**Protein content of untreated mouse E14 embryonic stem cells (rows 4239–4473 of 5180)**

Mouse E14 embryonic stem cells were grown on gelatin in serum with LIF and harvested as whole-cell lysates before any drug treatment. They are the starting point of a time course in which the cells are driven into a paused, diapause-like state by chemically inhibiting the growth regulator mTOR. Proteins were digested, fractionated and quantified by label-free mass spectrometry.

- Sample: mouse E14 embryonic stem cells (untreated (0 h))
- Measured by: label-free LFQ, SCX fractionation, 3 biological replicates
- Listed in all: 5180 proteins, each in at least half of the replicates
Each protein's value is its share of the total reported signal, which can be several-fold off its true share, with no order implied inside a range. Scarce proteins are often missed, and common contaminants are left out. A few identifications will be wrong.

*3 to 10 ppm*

| Gene | Accession | Protein name |
| --- | --- | --- |
| Acss2 | Q9QXG4 | Acetyl-coenzyme A synthetase, cytoplasmic |
| Adam17 | Q9Z0F8 | Disintegrin and metalloproteinase domain-containing protein 17 |
| Ado | Q6PDY2 | 2-aminoethanethiol dioxygenase |
| Ago1 | Q8CJG1 | Protein argonaute-1 |
| Agpat2 | Q8K3K7 | 1-acyl-sn-glycerol-3-phosphate acyltransferase beta |
| Akap11 | E9Q774 |  |
| Als2 | Q920R0 | Alsin |
| Anapc13 | Q8R034 | Anaphase-promoting complex subunit 13 |
| Angel2 | Q8K1C0 | Protein angel homolog 2 |
| Ank3 | G5E8K5 | Ankyrin-3 |
| Ankrd13a | Q80UP5 | Ankyrin repeat domain-containing protein 13A |
| Anpep | P97449 | Aminopeptidase N |
| Apc | Q61315 | Adenomatous polyposis coli protein |
| Appbp2 | Q9DAX9 | Amyloid protein-binding protein 2 |
| Arap1 | Q4LDD4 | Arf-GAP with Rho-GAP domain, ANK repeat and PH domain-containing protein 1 |
| Arfgap3 | Q9D8S3 | ADP-ribosylation factor GTPase-activating protein 3 |
| Arfip2 | Q8K221 | Arfaptin-2 |
| Arhgef12 | Q8R4H2 | Rho guanine nucleotide exchange factor 12 |
| Arl6ip5 | Q8R5J9 | PRA1 family protein 3 |
| Asap2 | Q7SIG6 | Arf-GAP with SH3 domain, ANK repeat and PH domain-containing protein 2 |
| Atg7 | Q9D906 | Ubiquitin-like modifier-activating enzyme ATG7 |
| Atr | Q9JKK8 | Serine/threonine-protein kinase ATR |
| Bltp3a | B2KF50 | Bridge-like lipid transfer protein family member 3A |
| Bpnt2 | Q80V26 | Golgi-resident adenosine 3',5'-bisphosphate 3'-phosphatase |
| Brap | Q99MP8 | BRCA1-associated protein |
| Brpf1 | B2RRD7 | Peregrin |
| Cacul1 | Q8R0X2 | CDK2-associated and cullin domain-containing protein 1 |
| Capg | P24452 | Macrophage-capping protein |
| Ccdc134 | Q8C7V8 | Coiled-coil domain-containing protein 134 |
| Ccdc97 | Q9DBT3 | Coiled-coil domain-containing protein 97 |
| Ccnt1 | Q9QWV9 | Cyclin-T1 |
| Cdk13 | Q69ZA1 | Cyclin-dependent kinase 13 |
| Cds2 | Q99L43 | Phosphatidate cytidylyltransferase 2 |
| Cenpt | Q3TJM4 | Centromere protein T |
| Cep120 | Q7TSG1 | Centrosomal protein of 120 kDa |
| Cep57 | Q8CEE0 | Centrosomal protein of 57 kDa |
| Cep63 | Q3UPP8 | Centrosomal protein of 63 kDa |
| Cep97 | Q9CZ62 | Centrosomal protein of 97 kDa |
| Chchd6 | Q91VN4 | MICOS complex subunit Mic25 |
| Chd2 | E9PZM4 | Chromodomain-helicase-DNA-binding protein 2 |
| Chmp2b | Q8BJF9 | Charged multivesicular body protein 2b |
| Chrac1 | Q9JKP8 | Chromatin accessibility complex protein 1 |
| Ciao2b | Q9D187 | Cytosolic iron-sulfur assembly component 2B |
| Ckmt1 | P30275 | Creatine kinase U-type, mitochondrial |
| Cks1b | P61025 | Cyclin-dependent kinases regulatory subunit 1 |
| Coa5 | Q99M07 | Cytochrome c oxidase assembly factor 5 |
| Commd3 | Q63829 | COMM domain-containing protein 3 |
| Cry1 | P97784 | Cryptochrome-1 |
| Ctnnal1 | O88327 | Alpha-catulin |
| Ctsl | P06797 | Procathepsin L |
| Cyb5b | Q9CQX2 | Cytochrome b5 type B |
| Def6 | Q8C2K1 | Differentially expressed in FDCP 6 |
| Dgka | O88673 | Diacylglycerol kinase alpha |
| Dnah14 | A0A140LIJ4 | Dynein, axonemal, heavy chain 14 |
| Dock11 | A2AF47 | Dedicator of cytokinesis protein 11 |
| Dock5 | B2RY04 | Dedicator of cytokinesis protein 5 |
| Dph3 | Q8K0W9 | Diphthamide biosynthesis protein 3 |
| Edem3 | Q2HXL6 | ER degradation-enhancing alpha-mannosidase-like protein 3 |
| Ehbp1 | Q69ZW3 | EH domain-binding protein 1 |
| Eipr1 | Q8K0G5 | EARP and GARP complex-interacting protein 1 |
| Emc2 | Q9CRD2 | ER membrane protein complex subunit 2 |
| Ergic1 | Q9DC16 | Endoplasmic reticulum-Golgi intermediate compartment protein 1 |
| Ethe1 | Q9DCM0 | Persulfide dioxygenase ETHE1, mitochondrial |
| Evi5 | P97366 | Ecotropic viral integration site 5 protein |
| Exoc5 | Q3TPX4 | Exocyst complex component 5 |
| Exoc7 | O35250 | Exocyst complex component 7 |
| Eya3 | P97480 | Protein phosphatase EYA3 |
| Fam117b | Q3U3E2 | Protein FAM117B |
| Fam76a | Q922G2 | Protein FAM76A |
| Fcsk | Q7TMC8 | L-fucose kinase |
| Flcn | Q8QZS3 | Folliculin |
| Ftl1 | P29391 | Ferritin light chain 1 |
| Gale | Q8R059 | UDP-glucose 4-epimerase |
| Gba1 | P17439 | Lysosomal acid glucosylceramidase |
| Gli2 | Q0VGT2 | Zinc finger protein GLI2 |
| Gnpat | P98192 | Dihydroxyacetone phosphate acyltransferase |
| Gpc4 | P51655 | Glypican-4 |
| Gpr107 | Q8BUV8 | Protein GPR107 |
| Gpx7 | Q99LJ6 | Glutathione peroxidase 7 |
| Grb7 | Q03160 | Growth factor receptor-bound protein 7 |
| Gripap1 | Q8VD04 | GRIP1-associated protein 1 |
| Gstt2 | Q61133 | Glutathione S-transferase theta-2 |
| Gtf2h3 | Q8VD76 | General transcription factor IIH subunit 3 |
| Hdhd5 | Q91WM2 | Haloacid dehalogenase-like hydrolase domain-containing 5 |
| Heatr6 | Q6P1G0 | HEAT repeat-containing protein 6 |
| Hebp1 | Q9R257 | Heme-binding protein 1 |
| Hectd4 | E9Q2E4 | HECT domain E3 ubiquitin protein ligase 4 |
| Herc1 | E9PZP8 | HECT-type E3 ubiquitin transferase |
| Hgh1 | Q8C3I8 | Protein HGH1 homolog |
| Hmg20b | Q9Z104 | SWI/SNF-related matrix-associated actin-dependent regulator of chromatin subfamily E member 1-related |
| Hmgcr | Q01237 | 3-hydroxy-3-methylglutaryl-coenzyme A reductase |
| Hpdl | Q8K248 | 4-hydroxyphenylpyruvate dioxygenase-like protein |
| Hs2st1 | Q8R3H7 | Heparan sulfate 2-O-sulfotransferase 1 |
| Hscb | Q8K3A0 | Iron-sulfur cluster co-chaperone protein HscB |
| Htra2 | Q9JIY5 | Serine protease HTRA2, mitochondrial |
| Irf3 | P70671 | Interferon regulatory factor 3 |
| Itch | Q8C863 | E3 ubiquitin-protein ligase Itchy |
| Itpr1 | P11881 | Inositol 1,4,5-trisphosphate-gated calcium channel ITPR1 |
| Kif18b | Q6PFD6 | Kinesin-like protein KIF18B |
| Kif1b | Q60575 | Kinesin-like protein KIF1B |
| Kifbp | Q6ZPU9 | KIF-binding protein |
| Kifc3 | O35231 | Kinesin-like protein KIFC3 |
| Lin9 | Q8C735 | Protein lin-9 homolog |
| Lrif1 | Q8CDD9 | Ligand-dependent nuclear receptor-interacting factor 1 |
| Lyrm4 | Q8K215 | LYR motif-containing protein 4 |
| Maco1 | Q7TQE6 | Macoilin |
| Mafg | O54790 | Transcription factor MafG |
| Magi1 | Q6RHR9 | Membrane-associated guanylate kinase, WW and PDZ domain-containing protein 1 |
| Map7d1 | A2AJI0 | MAP7 domain-containing protein 1 |
| Mapkapk3 | Q3UMW7 | MAP kinase-activated protein kinase 3 |
| Mapkapk5 | O54992 | MAP kinase-activated protein kinase 5 |
| Mcee | Q9D1I5 | Methylmalonyl-CoA epimerase, mitochondrial |
| Mcm8 | Q9CWV1 | DNA helicase MCM8 |
| Me1 | P06801 | NADP-dependent malic enzyme |
| Mideas | E9Q2I4 | Mitotic deacetylase associated SANT domain protein |
| Mipep | A6H611 | Mitochondrial intermediate peptidase |
| Mis18a | Q9CZJ6 | Protein Mis18-alpha |
| Mob2 | Q8VI63 | MOB kinase activator 2 |
| Mtmr14 | Q8VEL2 | Phosphatidylinositol-3,5-bisphosphate 3-phosphatase MTMR14 |
| Mtnap1 | Q6PIX9 | Mitochondrial nucleoid-associated protein 1 |
| Nbas | E9Q411 | Neuroblastoma amplified sequence |
| Ncln | Q8VCM8 | BOS complex subunit NCLN |
| Ncoa2 | Q61026 | Nuclear receptor coactivator 2 |
| Nde1 | Q9CZA6 | Nuclear distribution protein nudE homolog 1 |
| Nek3 | Q9R0A5 | Serine/threonine-protein kinase Nek3 |
| Nes | Q6P5H2 | Nestin |
| Nktr | P30415 | NK-tumor recognition protein |
| Nmnat1 | Q9EPA7 | Nicotinamide/nicotinic acid mononucleotide adenylyltransferase 1 |
| Nqo2 | Q9JI75 | Ribosyldihydronicotinamide dehydrogenase [quinone] |
| Nrbf2 | Q8VCQ3 | Nuclear receptor-binding factor 2 |
| Nsmce1 | Q9D720 | Non-structural maintenance of chromosomes element 1 homolog |
| Ntpcr | Q9CQA9 | Cancer-related nucleoside-triphosphatase homolog |
| Otud7b | B2RUR8 | OTU domain-containing protein 7B |
| Pan3 | Q640Q5 | PAN2-PAN3 deadenylation complex subunit Pan3 |
| Pank4 | Q80YV4 | 4'-phosphopantetheine phosphatase |
| Pard6b | Q9JK83 | Partitioning defective 6 homolog beta |
| Parp12 | Q8BZ20 | Protein mono-ADP-ribosyltransferase PARP12 |
| Parp2 | O88554 | Poly [ADP-ribose] polymerase 2 |
| Pcbp3 | P57722 | Poly(rC)-binding protein 3 |
| Pex1 | Q5BL07 | Peroxisomal ATPase PEX1 |
| Phrf1 | A6H619 | PHD and RING finger domain-containing protein 1 |
| Pip4k2a | O70172 | Phosphatidylinositol 5-phosphate 4-kinase type-2 alpha |
| Pitpnc1 | Q8K4R4 | Cytoplasmic phosphatidylinositol transfer protein 1 |
| Pkp4 | Q68FH0 | Plakophilin-4 |
| Plch1 | Q4KWH5 | 1-phosphatidylinositol 4,5-bisphosphate phosphodiesterase eta-1 |
| Pnisr | A2AJT4 | Arginine/serine-rich protein PNISR |
| Poglut2 | Q9JHP7 | Protein O-glucosyltransferase 2 |
| Polb | Q8K409 | DNA polymerase beta |
| Polr3k | Q9CQZ7 | DNA-directed RNA polymerase III subunit RPC10 |
| Ppox | P51175 | Protoporphyrinogen oxidase |
| Ppp3ca | P63328 | Protein phosphatase 3 catalytic subunit alpha |
| Prcp | Q7TMR0 | Lysosomal Pro-X carboxypeptidase |
| Prorp | Q8JZY4 | Mitochondrial ribonuclease P catalytic subunit |
| Pten | O08586 | Phosphatidylinositol 3,4,5-trisphosphate 3-phosphatase and dual-specificity protein phosphatase PTEN |
| Ptprk | P35822 | Receptor-type tyrosine-protein phosphatase kappa |
| Pvr | Q8K094 | Poliovirus receptor |
| Rab27a | Q9ERI2 | Ras-related protein Rab-27A |
| Rab5b | P61021 | Ras-related protein Rab-5B |
| Rb1cc1 | Q9ESK9 | RB1-inducible coiled-coil protein 1 |
| Rbm47 | Q91WT8 | RNA-binding protein 47 |
| Recql5 | Q8VID5 | ATP-dependent DNA helicase Q5 |
| Reep6 | Q9JM62 | Receptor expression-enhancing protein 6 |
| Rilpl1 | Q9JJC6 | RILP-like protein 1 |
| Rnf10 | Q3UIW5 | E3 ubiquitin-protein ligase RNF10 |
| Rps6ka5 | Q8C050 | Ribosomal protein S6 kinase alpha-5 |
| Rsbn1 | Q80T69 | Lysine-specific demethylase 9 |
| Rtn4ip1 | Q924D0 | NAD(P)H oxidoreductase RTN4IP1, mitochondrial |
| Sars2 | Q9JJL8 | Serine--tRNA ligase, mitochondrial |
| Sbf1 | Q6ZPE2 | Myotubularin-related protein 5 |
| Sec62 | Q8BU14 | Translocation protein SEC62 |
| Secisbp2 | Q3U1C4 | Selenocysteine insertion sequence-binding protein 2 |
| Selenoh | Q3UQA7 | Selenoprotein H |
| Sepsecs | Q6P6M7 | O-phosphoseryl-tRNA(Sec) selenium transferase |
| Sh3bp4 | Q921I6 | SH3 domain-binding protein 4 |
| Sh3gl3 | Q62421 | Endophilin-A3 |
| Shprh | Q7TPQ3 | E3 ubiquitin-protein ligase SHPRH |
| Slc27a4 | Q91VE0 | Long-chain fatty acid transport protein 4 |
| Slc35b2 | Q91ZN5 | Adenosine 3'-phospho 5'-phosphosulfate transporter 1 |
| Slc44a1 | Q6X893 | Choline transporter-like protein 1 |
| Slc44a2 | Q8BY89 | Choline transporter-like protein 2 |
| Slc7a1 | Q09143 | High affinity cationic amino acid transporter 1 |
| Smap1 | Q91VZ6 | Stromal membrane-associated protein 1 |
| Snapc4 | Q8BP86 | snRNA-activating protein complex subunit 4 |
| Snapin | Q9Z266 | SNARE-associated protein Snapin |
| Snx17 | Q8BVL3 | Sorting nexin-17 |
| Sos1 | Q62245 | Son of sevenless homolog 1 |
| Stambpl1 | Q76N33 | AMSH-like protease |
| Stard5 | Q9EPQ7 | StAR-related lipid transfer protein 5 |
| Stx3 | Q64704 | Syntaxin-3 |
| Stxbp3 | Q60770 | Syntaxin-binding protein 3 |
| Styxl2 | Q148W8 | Serine/threonine/tyrosine-interacting-like protein 2 |
| Synj1 | Q8CHC4 | Synaptojanin-1 |
| Synj2bp | Q9D6K5 | Synaptojanin-2-binding protein |
| Tacc1 | Q6Y685 | Transforming acidic coiled-coil-containing protein 1 |
| Taf1c | Q6PDZ2 | TATA box-binding protein-associated factor RNA polymerase I subunit C |
| Taf2 | Q8C176 | Transcription initiation factor TFIID subunit 2 |
| Taf6l | Q8R2K4 | TAF6-like RNA polymerase II p300/CBP-associated factor-associated factor 65 kDa subunit 6L |
| Tbp/Tbpl2 | P29037 | TATA-box-binding protein |
| Tfcp2l1 | Q3UNW5 | Transcription factor CP2-like protein 1 |
| Thnsl1 | Q8BH55 | Threonine synthase-like 1 |
| Tinf2 | Q9QXG9 | TERF1-interacting nuclear factor 2 |
| Tmco1 | Q921L3 | Calcium load-activated calcium channel |
| Tmem230 | Q8CIB6 | Transmembrane protein 230 |
| Tmf1 | B9EKI3 | TATA element modulatory factor |
| Tmx2 | Q9D710 | Thioredoxin-related transmembrane protein 2 |
| Tom1l1 | Q923U0 | TOM1-like protein 1 |
| Tp53 | P02340 | Cellular tumor antigen p53 |
| Tpd52l1 | O54818 | Tumor protein D53 |
| Traf2 | P39429 | TNF receptor-associated factor 2 |
| Trappc2l | Q9JME7 | Trafficking protein particle complex subunit 2-like protein |
| Trim27 | Q62158 | Zinc finger protein RFP |
| Trim59 | Q922Y2 | Tripartite motif-containing protein 59 |
| Trio | Q0KL02 | Triple functional domain protein |
| Tsc2 | Q61037 | Tuberin |
| Ubap1 | Q8BH48 | Ubiquitin-associated protein 1 |
| Usp38 | Q8BW70 | Ubiquitin carboxyl-terminal hydrolase 38 |
| Vps11 | Q91W86 | Vacuolar protein sorting-associated protein 11 homolog |
| Vti1b | O88384 | Vesicle transport through interaction with t-SNAREs homolog 1B |
| Wdr26 | Q8C6G8 | WD repeat-containing protein 26 |
| Wdr35 | Q8BND3 | WD repeat-containing protein 35 |
| Wdr59 | Q8C0M0 | GATOR2 complex protein WDR59 |
| Wdr7 | Q920I9 | WD repeat-containing protein 7 |
| Wdr73 | Q9CWR1 | Integrator complex assembly factor WDR73 |
| Wnk3 | Q80XP9 | Serine/threonine-protein kinase WNK3 |
| Wwp2 | Q9DBH0 | NEDD4-like E3 ubiquitin-protein ligase WWP2 |
| Xpo6 | Q924Z6 | Exportin-6 |
| Zbtb21 | E9Q444 | Zinc finger and BTB domain containing 21 |
| Zfp384 | E9Q1A5 | Zinc finger protein 384 |
| Zgpat | Q8VDM1 | Zinc finger CCCH-type with G patch domain-containing protein |
| Znf24 | Q91VN1 | Zinc finger protein 24 |
| Znf280c | Q6P3Y5 | Zinc finger protein 280C |
| Znf423 | Q80TS5 | Zinc finger protein 423 |
| Znf48 | Q3US17 | Zinc finger protein 48 |
| Znf518a | B2RRF6 | Zinc finger protein 518A |
| Znf740 | Q6NZQ6 | Zinc finger protein 740 |